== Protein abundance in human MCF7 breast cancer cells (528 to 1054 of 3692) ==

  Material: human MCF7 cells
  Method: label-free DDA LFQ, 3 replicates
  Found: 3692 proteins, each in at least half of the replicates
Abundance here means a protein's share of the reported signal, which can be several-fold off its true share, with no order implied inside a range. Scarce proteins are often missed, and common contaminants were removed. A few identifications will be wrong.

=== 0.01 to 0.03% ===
Gene name,Accession
ABAT,P80404
ABCE1,P61221
ABCF1,Q8NE71
ACAT1,P24752
ACAT2,Q9BWD1
ACIN1,Q9UKV3
ACTR1A,P61163
ACTR2,P61160
ADAR,P55265
ADK,P55263
ADNP,Q9H2P0
ADRM1,Q16186
AIMP1,Q12904
AK2,P54819
ALDH7A1,P49419
ALDOC,P09972
ALYREF,Q86V81
ANP32A,P39687
ANXA3,P12429
ANXA4,P09525
ANXA6,P08133
ANXA7,P20073
AP1B1,Q10567
AP1G1,O43747
AP2A1,O95782
ARF1/ARF3,P84077
ARHGAP1,Q07960
ARPC2,O15144
ARPC3,O15145
ARPC4,P59998
ATAD2,Q6PL18
ATAD3A,Q9NVI7
ATL3,Q6DD88
ATP1B1,P05026
ATP1B3,P54709
ATP5F1C,P36542
ATP5PD,O75947
ATP6V1A,P38606
ATXN2L,Q8WWM7
BAG3,O95817
BAG6,P46379
BLVRB,P30043
BOLA2,Q9H3K6
BTF3,P20290
BUB3,O43684
BZW1,Q7L1Q6
CA2,P00918
CAPNS1,P04632
CAPRIN1,Q14444
CAPZA2,P47755
CAPZB,P47756
CAST,P20810
CBR1,P16152
CBX1,P83916
CCAR2,Q8N163
CCDC47,Q96A33
CD59,P13987
CD9,P21926
CDC37,Q16543
CDC42,P60953
CDC5L,Q99459
CDH1,P12830
CDK1,P06493
CDV3,Q9UKY7
CERS2,Q96G23
CHCHD3,Q9NX63
CHMP4A,Q9BY43
CIRBP,Q14011
CKAP5,Q14008
CKMT1A,P12532
CLPTM1,O96005
CLTB,P09497
CNDP2,Q96KP4
CNPY2,Q9Y2B0
COMT,P21964
COPG1,Q9Y678
CORO1C,Q9ULV4
COX5B,P10606
COX6B1,P14854
COX6C,P09669
CPSF6,Q16630
CPT1A,P50416
CSDE1,O75534
CSTB,P04080
CTCF,P49711
CTNNB1,P35222
CTNND1,O60716
CTSB,P07858
CYC1,P08574
DAZAP1,Q96EP5
DBN1,Q16643
DBNL,Q9UJU6
DCTN1,Q14203
DCTN2,Q13561
DCTPP1,Q9H773
DCXR,Q7Z4W1
DDT/DDTL,P30046
DDX19A,Q9NUU7
DDX23,Q9BUQ8
DDX39A,O00148
DDX42,Q86XP3
DDX46,Q7L014
DECR1,Q16698
DEK,P35659
DIAPH1,O60610
DKC1,O60832
DLST,P36957
DNAJA1,P31689
DNAJB1,P25685
DNAJB11,Q9UBS4
DNM2,P50570
DNMT1,P26358
DNPEP,Q9ULA0
DPYSL2,Q16555
DSG2,Q14126
DTYMK,P23919
DUT,P33316
DYNC1I2,Q13409
DYNLL2,Q96FJ2
ECPAS,Q5VYK3
EDC4,Q6P2E9
EEA1,Q15075
EHD1,Q9H4M9
EIF1/EIF1B,P41567
EIF1AX/EIF1AY,P47813
EIF2S1,P05198
EIF2S2,P20042
EIF3D,O15371
EIF3E,P60228
EIF3F,O00303
EIF3H,O15372
EIF3L,Q9Y262
EIF4G2,P78344
EIF5B,O60841
EIF6,P56537
ELOB,Q15370
ELOC,Q15369
EMC1,Q8N766
EMD,P50402
ENSA,O43768
EPCAM,P16422
ERMP1,Q7Z2K6
ERO1A,Q96HE7
ERP44,Q9BS26
ESD,P10768
ESYT2,A0FGR8
ETF1,P62495
EWSR1,Q01844
EXOC5,O00471
FAF2,Q96CS3
FAM120A,Q9NZB2
FAM83H,Q6ZRV2
FAU,P62861
FDPS,P14324
FEN1,P39748
FKBP1A,P62942
FKBP3,Q00688
FLII,Q13045
FUBP3,Q96I24
GALK1,P51570
GARS1,P41250
GART,P22102
GDI1,P31150
GFM1,Q96RP9
GFPT1,Q06210
GGCT,O75223
GIPC1,O14908
GLG1,Q92896
GLO1,Q04760
GLRX3,O76003
GNAI2,P04899
GNAS,P63092
GNB1,P62873
GNG5,P63218
GRB2,P62993
GRPEL1,Q9HAV7
GRSF1,Q12849
GSR,P00390
GTPBP4,Q9BZE4
H1-10,Q92522
H1-3,P16402
H1-5,P16401
H3C1/H3-4,P68431
HACD3,Q9P035
HADH,Q16836
HARS1,P12081
HCFC1,P51610
HDAC2,Q92769
HEATR6,Q6AI08
HINT1,P49773
HMGB3,O15347
HMGCS1,Q01581
HNRNPDL,O14979
HNRNPH2,P55795
HP1BP3,Q5SSJ5
HPRT1,P00492
HSP90AB2P,Q58FF8
IARS1,P41252
IARS2,Q9NSE4
INF2,Q27J81
IPO4,Q8TEX9
IPO5,O00410
IPO7,O95373
ISG15,P05161
ISOC1,Q96CN7
ITGB1,P05556
JPT1,Q9UK76
JPT2,Q9H910
KPNA4,O00629
KYNU,Q16719
LAD1,O00515
LAMP1,P11279
LARP1,Q6PKG0
LARS1,Q9P2J5
LASP1,Q14847
LGALS1,P09382
LLGL2,Q6P1M3
LONP1,P36776
LPCAT1,Q8NF37
LRPAP1,P30533
LRRC47,Q8N1G4
LSS,P48449
LTA4H,P09960
LXN,Q9BS40
MAGOHB,Q96A72
MAPRE1,Q15691
MARCKS,P29966
MARCKSL1,P49006
MARS1,P56192
MAT2A,P31153
MAVS,Q7Z434
MBOAT7,Q96N66
MCCC2,Q9HCC0
MCM5,P33992
MRPL12,P52815
MTA2,O94776
MTCH2,Q9Y6C9
MTDH,Q86UE4
MTPN,P58546
MYBBP1A,Q9BQG0
MYH10,P35580
MYL12A/MYL12B,P19105
MYO1C,O00159
MYO6,Q9UM54
NAMPT,P43490
NANS,Q9NR45
NAP1L4,Q99733
NAPA,P54920
NAT10,Q9H0A0
NCBP1,Q09161
NDUFAB1,O14561
NDUFS1,P28331
NDUFV1,P49821
NIBAN2,Q96TA1
NIPSNAP1,Q9BPW8
NMD3,Q96D46
NNT,Q13423
NOMO2/NOMO3,Q5JPE7
NOP2,P46087
NOP58,Q9Y2X3
NSDHL,Q15738
NSF,P46459
NSUN2,Q08J23
NT5C2,P49902
NUCB1,Q02818
NUCKS1,Q9H1E3
NUDT21,O43809
NUP153,P49790
NUP210,Q8TEM1
NUTF2,P61970
OAT,P04181
OGDH,Q02218
OPA1,O60313
OTUB1,Q96FW1
PABPN1,Q86U42
PAFAH1B3,Q15102
PAPSS2,O95340
PC,P11498
PCK2,Q16822
PCMT1,P22061
PCYOX1,Q9UHG3
PDAP1,Q13442
PDCD5,O14737
PDCD6,O75340
PDHA1,P08559
PDHB,P11177
PDLIM1,O00151
PDXDC1,Q6P996
PDXK,O00764
PES1,O00541
PGAM5,Q96HS1
PGRMC1,O00264
PHPT1,Q9NRX4
PITRM1,Q5JRX3
PLIN3,O60664
PMPCA,Q10713
PMPCB,O75439
PNN,Q9H307
PNP,P00491
PPA2,Q9H2U2
PPIF,P30405
PPL,O60437
PPM1G,O15355
PPP1CA,P62136
PPP1R12A,O14974
PRDX4,Q13162
PRPF40A,O75400
PRPF6,O94906
PSMA1,P25786
PSMA5,P28066
PSMA7,O14818
PSMC1,P62191
PSMC3,P17980
PSMC5,P62195
PSMC6,P62333
PSMD12,O00232
PSMD13,Q9UNM6
PSMD4,P55036
PSMD7,P51665
PSPC1,Q8WXF1
PTMS,P20962
PTPN1,P18031
QARS1,P47897
RAB10,P61026
RAB11FIP1,Q6WKZ4
RAB1A,P62820
RAB21,Q9UL25
RAB2A/RAB2B,P61019
RAB5C,P51148
RABEP1,Q15276
RABGGTA,Q92696
RAC1/RAC3,P63000
RAE1,P78406
RANBP2,P49792
RANGAP1,P46060
RBM25,P49756
RBM3,P98179
RBM39,Q14498
RBM8A,Q9Y5S9
RCN2,Q14257
REEP5,Q00765
RHOA,P61586
RNPEP,Q9H4A4
RO60,P10155
RPA1,P27694
RPL24,P83731
RPL27A,P46776
RPL36,Q9Y3U8
RPL36A,P83881
RPL38,P63173
RPS29,P62273
RPS6KB1,P23443
RRP12,Q5JTH9
RTCB,Q9Y3I0
RTN3,O95197
RTN4,Q9NQC3
RTRAF,Q9Y224
S100A10,P60903
S100A16,Q96FQ6
S100A6,P06703
SAE1,Q9UBE0
SAFB,Q15424
SAFB2,Q14151
SAP18,O00422
SAR1A,Q9NR31
SARNP,P82979
SARS1,P49591
SART1,O43290
SCP2,P22307
SCRIB,Q14160
SEC13,P55735
SEC22B,O75396
SEC23B,Q15437
SEC24C,P53992
SEC31A,O94979
SEPTIN2,Q15019
SEPTIN7,Q16181
SF1,Q15637
SF3A2,Q15428
SF3B5,Q9BWJ5
SH3BGRL,O75368
SH3BGRL3,Q9H299
SH3GLB2,Q9NR46
SKP1,P63208
SLC1A5,Q15758
SLC25A1,P53007
SLC25A10,Q9UBX3
SLC25A11,Q02978
SLC25A13,Q9UJS0
SLC7A5,Q01650
SMARCC2,Q8TAQ2
SMC2,O95347
SMC3,Q9UQE7
SMC4,Q9NTJ3
SMS,P52788
SMU1,Q2TAY7
SNRPA,P09012
SNRPA1,P09661
SNRPB/SNRPN,P14678
SNRPB2,P08579
SNRPD1,P62314
SNRPD3,P62318
SNRPF,P62306
SNRPG/SNRPGP15,P62308
SNU13,P55769
SPCS2,Q15005
SPTLC1,O15269
SQSTM1,Q13501
SRP14,P37108
SRP68,Q9UHB9
SRP72,O76094
SRP9,P49458
SRPRB,Q9Y5M8
SRRT,Q9BXP5
SRSF10,O75494
SRSF9,Q13242
SSR4,P51571
SSRP1,Q08945
ST13/ST13P4/ST13P5,P50502
STARD10,Q9Y365
STAU1,O95793
STOML2,Q9UJZ1
STRAP,Q9Y3F4
STT3A,P46977
STUB1,Q9UNE7
SUB1,P53999
SUCLA2,Q9P2R7
SUCLG1,P53597
SUCLG2,Q96I99
SUMO2,P61956
TACO1,Q9BSH4
TACSTD2,P09758
TARDBP,Q13148
TARS1,P26639
TBCB,Q99426
TCOF1,Q13428
THEM6,Q8WUY1
THRAP3,Q9Y2W1
TIMM50,Q3ZCQ8
TJP1,Q07157
TMED2,Q15363
TMEM205,Q6UW68
TMEM43,Q9BTV4
TMOD3,Q9NYL9
TMX1,Q9H3N1
TNPO1,Q92973
TOMM40,O96008
TOMM70,O94826
TOP2A,P11388
TOP2B,Q02880
TOR1AIP1,Q5JTV8
TPD52,P55327
TRIM25,Q14258
TRIM33,Q9UPN9
TRIR,Q9BQ61
TSFM,P43897
TUBA1A/TUBA3E,Q71U36
TUBA1C,Q9BQE3
TUBB2A,Q13885
TWF1,Q12792
TXNDC17,Q9BRA2
U2SURP,O15042
UBA2,Q9UBT2
UBAP2L,Q14157
UBE2L3,P68036
UBE2N/UBE2NL,P61088
UBE2V2,Q15819
UBTF,P17480
UGGT1,Q9NYU2
UNC45A,Q9H3U1
UQCRB,P14927
UQCRFS1/UQCRFS1P1,P47985
UQCRH/UQCRHL,P07919
USP14,P54578
USP7,Q93009
VAPA,Q9P0L0
VARS1,P26640
VASP,P50552
VCL,P18206
VDAC3,Q9Y277
VPS35,Q96QK1
WARS1,P23381
XPO5,Q9HAV4
XRN2,Q9H0D6
YARS1,P54577
YTHDF2,Q9Y5A9
YWHAH,Q04917
ZMPSTE24,O75844
ZNF185,O15231

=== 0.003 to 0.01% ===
Gene,Protein id
ABHD11,Q8NFV4
ACP1,P24666
API5,Q9BZZ5
ARL6IP1,Q15041
ATP5MG,O75964
BZW2,Q9Y6E2
CLIC4,Q9Y696
CSNK2A1,P68400
CTPS1,P17812
DARS2,Q6PI48
EBP,Q15125
FARSB,Q9NSD9
FXR1,P51114
GEMIN5,Q8TEQ6
H1-0,P07305
HEXB,P07686
KLC1,Q07866
MAP2K2,P36507
MESD,Q14696
MT2A/MT1X/MT1G/…,P02795
MTREX,P42285
NARS1,O43776
NPEPL1,Q8NDH3
NUP93,Q8N1F7
RPL29,P47914
SART3,Q15020
SBDS,Q9Y3A5
SELENBP1,Q13228
SLIRP,Q9GZT3
SNRNP40,Q96DI7
SNRPE,P62304
SNW1,Q13573
SRM,P19623
SYAP1,Q96A49
TKFC,Q3LXA3
TM9SF2,Q99805
TST,Q16762
UBR4,Q5T4S7